LDBPK_362040 – Nucleoside transporter 1, putative in Leishmania donovani [E9BTR3]

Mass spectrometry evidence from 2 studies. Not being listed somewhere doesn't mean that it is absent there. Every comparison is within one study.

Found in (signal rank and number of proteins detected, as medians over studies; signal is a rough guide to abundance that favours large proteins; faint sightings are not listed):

• cultured cells [#1800 of 5800 (2 studies, 840 to 2700)]
• axenic amastigotes [#1700 of 2500 (1 study)]

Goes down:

• 24 h putrescine starvation vs putrescine-supplemented 0 h [Leishmania donovani ornithine decarboxylase deletion (del-odc) promastigotes]: 1.5x (n=3)
• 48 h putrescine starvation vs putrescine-supplemented 0 h [Leishmania donovani ornithine decarboxylase deletion (del-odc) promastigotes]: 1.4x (n=3)